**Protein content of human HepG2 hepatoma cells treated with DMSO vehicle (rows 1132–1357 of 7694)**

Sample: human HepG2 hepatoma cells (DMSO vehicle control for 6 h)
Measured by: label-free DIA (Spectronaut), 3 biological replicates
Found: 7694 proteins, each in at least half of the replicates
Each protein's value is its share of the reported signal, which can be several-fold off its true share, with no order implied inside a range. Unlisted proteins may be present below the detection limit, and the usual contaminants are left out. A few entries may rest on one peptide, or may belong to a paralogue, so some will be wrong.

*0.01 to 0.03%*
gene	name
ABCE1	ATP-binding cassette sub-family E member 1
ACOX1	Peroxisomal acyl-coenzyme A oxidase 1
ACTL6A	Actin-like protein 6A
ACTR1B	Beta-centractin
ADH6	Alcohol dehydrogenase 6
ADISSP	Adipose-secreted signaling protein
ADK	Adenosine kinase
ADSL	Adenylosuccinate lyase
ALDH16A1	Aldehyde dehydrogenase family 16 member A1
ANXA11	Annexin A11
AP2M1	AP-2 complex subunit mu
APOE	Apolipoprotein E
ARID3A	AT-rich interactive domain-containing protein 3A
ARL1	ADP-ribosylation factor-like protein 1
ARL6IP1	ADP-ribosylation factor-like protein 6-interacting protein 1
ARL6IP5	PRA1 family protein 3
ASAH1	Acid ceramidase
ATP5F1E/ATP5F1EP2	ATP synthase F(1) complex subunit epsilon, mitochondrial
ATP6V0A1	V-type proton ATPase 116 kDa subunit a 1
ATP6V1G1	V-type proton ATPase subunit G 1
B4GAT1	Beta-1,4-glucuronyltransferase 1
BCCIP	BRCA2 and CDKN1A-interacting protein
BTF3L4	Transcription factor BTF3 homolog 4
BZW2	eIF5-mimic protein 1
CALU	Calumenin
CAMK2D	Calcium/calmodulin-dependent protein kinase type II subunit delta
CCAR1	Cell division cycle and apoptosis regulator protein 1
CCDC86	Coiled-coil domain-containing protein 86
CCT6B	T-complex protein 1 subunit zeta-2
CD2AP	CD2-associated protein
CEP131	Centrosomal protein of 131 kDa
CHMP1A	Charged multivesicular body protein 1a
CHORDC1	Cysteine and histidine-rich domain-containing protein 1
CLPX	ATP-dependent clpX-like chaperone, mitochondrial
CMPK1	UMP-CMP kinase
CNBP	CCHC-type zinc finger nucleic acid binding protein
COA3	Cytochrome c oxidase assembly factor 3 homolog, mitochondrial
COASY	Bifunctional coenzyme A synthase
CORO1B	Coronin-1B
CPSF7	Cleavage and polyadenylation specificity factor subunit 7
CRKL	Crk-like protein
CSDE1	Cold shock domain-containing protein E1
CST3	Cystatin-C
CSTB	Cystatin-B
CTBP1	C-terminal-binding protein 1
CTNNA1	Catenin alpha-1
CTNNBL1	Beta-catenin-like protein 1
CTPS1	CTP synthase 1
CTSC	Dipeptidyl peptidase 1
CYC1	Cytochrome c1, heme protein, mitochondrial
CYFIP1	Cytoplasmic FMR1-interacting protein 1
DDAH1	N(G),N(G)-dimethylarginine dimethylaminohydrolase 1
DDRGK1	DDRGK domain-containing protein 1
DDX46	Probable ATP-dependent RNA helicase DDX46
DHX16	Pre-mRNA-splicing factor ATP-dependent RNA helicase DHX16
DIABLO	Diablo IAP-binding mitochondrial protein
DNAJC7	DnaJ homolog subfamily C member 7
DNM2	Dynamin-2
EHD3	EH domain-containing protein 3
EIF3D	Eukaryotic translation initiation factor 3 subunit D
EIF3I	Eukaryotic translation initiation factor 3 subunit I
EIF4G2	Eukaryotic translation initiation factor 4 gamma 2
EPB41L2	Band 4.1-like protein 2
EPCAM	Epithelial cell adhesion molecule
ERP44	Endoplasmic reticulum resident protein 44
F11R	Junctional adhesion molecule A
FAHD1	Oxaloacetate tautomerase FAHD1, mitochondrial
FAM162A	Protein FAM162A
FBXO2	F-box only protein 2
FLII	Protein flightless-1 homolog
FN3K	Fructosamine-3-kinase
GATD3	Glutamine amidotransferase-like class 1 domain-containing protein 3, mitochondrial
GET3	ATPase GET3
GFM1	Elongation factor G, mitochondrial
GGCT	Gamma-glutamylcyclotransferase
GK	Glycerol kinase
GLB1	Beta-galactosidase
GLTPD2	Glycolipid transfer protein domain-containing protein 2
GMPS	GMP synthase [glutamine-hydrolyzing]
GNPDA1	Glucosamine-6-phosphate deaminase 1
GNPNAT1	Glucosamine 6-phosphate N-acetyltransferase
GRHPR	Glyoxylate reductase/hydroxypyruvate reductase
GSTM3	Glutathione S-transferase Mu 3
HACD3	Very-long-chain (3R)-3-hydroxyacyl-CoA dehydratase 3
HAT1	Histone acetyltransferase type B catalytic subunit
HIBADH	3-hydroxyisobutyrate dehydrogenase, mitochondrial
HMGN1	Non-histone chromosomal protein HMG-14
HSD17B11	Estradiol 17-beta-dehydrogenase 11
HSPA4L	Heat shock 70 kDa protein 4L
ICAM1	Intercellular adhesion molecule 1
IDE	Insulin-degrading enzyme
IER3IP1	Immediate early response 3-interacting protein 1
KPNA3	Importin subunit alpha-4
LARS1	Leucine--tRNA ligase, cytoplasmic
LGALS3BP	Galectin-3-binding protein
LONP1	Lon protease homolog, mitochondrial
LSM6	U6 snRNA-associated Sm-like protein LSm6
LUC7L2	Putative RNA-binding protein Luc7-like 2
MACROH2A2	Core histone macro-H2A.2
MAGOHB	Protein mago nashi homolog 2
MAGT1	Dolichyl-diphosphooligosaccharide--protein glycosyltransferase subunit MAGT1
MAPK3	Mitogen-activated protein kinase 3
MAT2A	S-adenosylmethionine synthase isoform type-2
MAT2B	Methionine adenosyltransferase 2 subunit beta
MCM2	DNA replication licensing factor MCM2
MCM4	DNA replication licensing factor MCM4
MCM6	DNA replication licensing factor MCM6
MCTS1	Malignant T-cell-amplified sequence 1
MGST1	Microsomal glutathione S-transferase 1
MINPP1	Multiple inositol polyphosphate phosphatase 1
MOV10	Helicase MOV-10
MRPL18	Large ribosomal subunit protein uL18m
MRPL45	Large ribosomal subunit protein mL45
MRPL49	Large ribosomal subunit protein mL49
MRPS16	Small ribosomal subunit protein bS16m
MRPS18A	Large ribosomal subunit protein mL66
MRPS23	Small ribosomal subunit protein mS23
MRPS7	Small ribosomal subunit protein uS7m
MRTO4	mRNA turnover protein 4 homolog
MST1	Hepatocyte growth factor-like protein
MTHFD1L	Monofunctional C1-tetrahydrofolate synthase, mitochondrial
MVK	Mevalonate kinase
MYG1	MYG1 exonuclease
MYO1B	Unconventional myosin-Ib
NAA15	N-alpha-acetyltransferase 15, NatA auxiliary subunit
NCLN	BOS complex subunit NCLN
NCOA5	Nuclear receptor coactivator 5
NDUFA8	NADH dehydrogenase [ubiquinone] 1 alpha subcomplex subunit 8
NDUFB4	NADH dehydrogenase [ubiquinone] 1 beta subcomplex subunit 4
NDUFC2	NADH dehydrogenase [ubiquinone] 1 subunit C2
NDUFS3	NADH dehydrogenase [ubiquinone] iron-sulfur protein 3, mitochondrial
NDUFS7	NADH dehydrogenase [ubiquinone] iron-sulfur protein 7, mitochondrial
NHP2	H/ACA ribonucleoprotein complex subunit 2
NOLC1	Nucleolar and coiled-body phosphoprotein 1
NPM3	Nucleoplasmin-3
NSF	Vesicle-fusing ATPase
NSFL1C	NSFL1 cofactor p47
NSUN2	RNA cytosine C(5)-methyltransferase NSUN2
NUDT5	ADP-sugar pyrophosphatase
NUP43	Nucleoporin Nup43
NUP50	Nuclear pore complex protein Nup50
PAFAH1B2	Platelet-activating factor acetylhydrolase IB subunit alpha2
PDCD4	Programmed cell death protein 4
PDIA5	Protein disulfide-isomerase A5
PDLIM5	PDZ and LIM domain protein 5
PEG3	Paternally-expressed gene 3 protein
PGP	Glycerol-3-phosphate phosphatase
PHYHIP	Phytanoyl-CoA hydroxylase-interacting protein
PLOD1	Procollagen-lysine,2-oxoglutarate 5-dioxygenase 1
PLOD2	Procollagen-lysine,2-oxoglutarate 5-dioxygenase 2
PLOD3	Multifunctional procollagen lysine hydroxylase and glycosyltransferase LH3
PMPCA	Mitochondrial-processing peptidase subunit alpha
PNPT1	Polyribonucleotide nucleotidyltransferase 1, mitochondrial
POLR1C	DNA-directed RNA polymerases I and III subunit RPAC1
PON2	Serum paraoxonase/arylesterase 2
PPID	Peptidyl-prolyl cis-trans isomerase D
PPIG	Peptidyl-prolyl cis-trans isomerase G
PPIL1	Peptidyl-prolyl cis-trans isomerase-like 1
PRKAR2A	cAMP-dependent protein kinase type II-alpha regulatory subunit
PSMA5	Proteasome subunit alpha type-5
PSMD12	26S proteasome non-ATPase regulatory subunit 12
PSMD4	26S proteasome non-ATPase regulatory subunit 4
PSMD5	26S proteasome non-ATPase regulatory subunit 5
PSMD7	26S proteasome non-ATPase regulatory subunit 7
PYGB	Glycogen phosphorylase, brain form
QNG1	Queuosine 5'-phosphate N-glycosylase/hydrolase
RALB	Ras-related protein Ral-B
RDH11	Retinol dehydrogenase 11
RNPEP	Aminopeptidase B
RRM2	Ribonucleoside-diphosphate reductase subunit M2
SAE1	SUMO-activating enzyme subunit 1
SAMHD1	Deoxynucleoside triphosphate triphosphohydrolase SAMHD1
SDHB	Succinate dehydrogenase [ubiquinone] iron-sulfur subunit, mitochondrial
SEC11A	Signal peptidase complex catalytic subunit SEC11A
SEC23IP	SEC23-interacting protein
SEC24C	Protein transport protein Sec24C
SEPTIN11	Septin-11
SEPTIN7	Septin-7
SF1	Splicing factor 1
SH3GL1	Endophilin-A2
SHMT1	Serine hydroxymethyltransferase, cytosolic
SLC16A1	Monocarboxylate transporter 1
SLC25A10	Mitochondrial dicarboxylate carrier
SLC25A11	Mitochondrial 2-oxoglutarate/malate carrier protein
SLC25A20	Mitochondrial carnitine/acylcarnitine carrier protein
SNRNP200	U5 small nuclear ribonucleoprotein 200 kDa helicase
SNTB2	Beta-2-syntrophin
SNX5	Sorting nexin-5
SOD1	Superoxide dismutase [Cu-Zn]
SON	Protein SON
SPCS3	Signal peptidase complex subunit 3
SPRYD4	SPRY domain-containing protein 4
SRSF11	Serine/arginine-rich splicing factor 11
SUMO1	Small ubiquitin-related modifier 1
TARS3	Threonine--tRNA ligase 2, cytoplasmic
TCAF1	TRPM8 channel-associated factor 1
TCERG1	Transcription elongation regulator 1
TFB1M	Dimethyladenosine transferase 1, mitochondrial
THUMPD1	THUMP domain-containing protein 1
TIMM50	Mitochondrial import inner membrane translocase subunit TIM50
TJP2	Tight junction protein 2
TM9SF1	Transmembrane 9 superfamily member 1
TM9SF2	Transmembrane 9 superfamily member 2
TM9SF3	Transmembrane 9 superfamily member 3
TMEM214	Transmembrane protein 214
TMEM258	Dolichyl-diphosphooligosaccharide--protein glycosyltransferase subunit TMEM258
TMEM97	Sigma intracellular receptor 2
TMX2	Thioredoxin-related transmembrane protein 2
TPP2	Tripeptidyl-peptidase 2
TPT1	Translationally-controlled tumor protein
TTLL12	Tubulin--tyrosine ligase-like protein 12
UBE2L3	Ubiquitin-conjugating enzyme E2 L3
UBXN4	UBX domain-containing protein 4
UQCRQ	Cytochrome b-c1 complex subunit 8
USP14	Ubiquitin carboxyl-terminal hydrolase 14
USP39	Ubiquitin carboxyl-terminal hydrolase 39
VCL	Vinculin
VPS4B	Vacuolar protein sorting-associated protein 4B
WBP11	WW domain-binding protein 11
WDR12	Ribosome biogenesis protein WDR12
YBX3	Y-box-binding protein 3
ZC3H15	Zinc finger CCCH domain-containing protein 15
ZCCHC3	Zinc finger CCHC domain-containing protein 3
ZNF326	DBIRD complex subunit ZNF326
ZNF568	Zinc finger protein 568
ZYX	Zyxin